# Perilipin-3 (PLIN3), Sus scrofa

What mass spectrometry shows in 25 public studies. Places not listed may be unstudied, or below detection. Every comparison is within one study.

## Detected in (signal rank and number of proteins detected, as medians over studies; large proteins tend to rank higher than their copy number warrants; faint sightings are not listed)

* jejunum	no. 140 of 1300 (1 study)
* jejunum	no. 380 of 3500 (1 study)
* duodenum	no. 440 of 3500 (1 study)
* oocytes	no. 330 of 1700 (1 study)
* jejunum (Sus scrofa domesticus with Porcine epidemic diarrhea virus)	no. 380 of 1300 (1 study)
* caudate nucleus	no. 870 of 5100 (1 study)
* lung	no. 840 of 4600 (1 study)
* lung lower lobe	no. 730 of 3200 (1 study)
* pancreatic ductal organoids	no. 1200 of 8300 (1 study)
* liver	no. 1000 of 5600 (1 study)
* lung upper lobe	no. 760 of 2900 (1 study)
* airway leukocytes	no. 690 of 2400 (1 study)
* left ventricle	no. 1100 of 5000 (1 study)
* heart left ventricle	no. 940 of 3500 (1 study)
* skeletal muscle	no. 450 of 780 (1 study)
* pancreas	no. 1400 of 6500 (2 studies, 1100 to 1600)
* stomach pylorus	no. 960 of 3000 (1 study)
* lung	no. 1100 of 4200 (2 studies, 620 to 1700)
* right ventricle	no. 1300 of 5000 (1 study)
* right atrium	no. 1500 of 5200 (1 study)
* left atrium	no. 1500 of 5200 (1 study)
* ileum	no. 1300 of 3300 (1 study)
* endometrium	no. 1700 of 5100 (1 study)
* liver	no. 1000 of 1500 (1 study)
* kidney	no. 1600 of 3300 (1 study)
* cecum	no. 1700 of 3500 (1 study)
* peripheral blood mononuclear cells	no. 1700 of 2800 (1 study)
* anterior pituitary cells	no. 2600 of 6400 (1 study)
* skeletal muscle	no. 1700 of 2600 (2 studies, 1400 to 2100)
* granulosa cells	no. 2400 of 4300 (1 study)
* cerebral cortex	no. 2600 of 4600 (1 study)
* pituitary gland	no. 3300 of 6400 (1 study)
* longissimus dorsi muscle	no. 3200 of 5100 (1 study)

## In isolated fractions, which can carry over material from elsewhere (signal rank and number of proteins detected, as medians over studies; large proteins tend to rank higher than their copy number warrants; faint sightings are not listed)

* milk, extracellular vesicles	no. 63 of 280 (1 study)

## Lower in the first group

* PEDV infection vs uninfected control, in jejunum of 7-day-old piglets: 3.3× (n=7)
* 6 months vs 0 months old, large-body Lijiang pigs, in longissimus dorsi muscle of large-body Lijiang pigs: 1.9× (n=3)
* 6 months vs 0 months old, small-body Lijiang pigs, in longissimus dorsi muscle of small-body Lijiang pigs: 1.6× (n=3)

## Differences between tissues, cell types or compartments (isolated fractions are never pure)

* jejunum vs proximal colon, in gastrointestinal mucus of adult pig: 2× higher (n=3)